## Canis lupus HSD17B7 (Hydroxysteroid 17-beta dehydrogenase 7)

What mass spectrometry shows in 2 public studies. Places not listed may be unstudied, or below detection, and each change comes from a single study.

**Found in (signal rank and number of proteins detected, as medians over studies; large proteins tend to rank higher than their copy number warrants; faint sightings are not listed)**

• endothelial colony-forming cells — #3300 of 7200 (1 study)

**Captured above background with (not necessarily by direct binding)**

• claudin 14 pull-down vs GFP alone, in anti-GFP pull-downs from MDCK-C7 cells expressing tagged human claudins or GFP: 2.1-fold (n=4)
• claudin 15 pull-down vs GFP alone, in anti-GFP pull-downs from MDCK-C7 cells expressing tagged human claudins or GFP: 4.3-fold (n=4)
• claudin 18.1 pull-down vs GFP alone, in anti-GFP pull-downs from MDCK-C7 cells expressing tagged human claudins or GFP: 5.4-fold (n=4)
• claudin 18.2 pull-down vs GFP alone, in anti-GFP pull-downs from MDCK-C7 cells expressing tagged human claudins or GFP: 4.4-fold (n=4)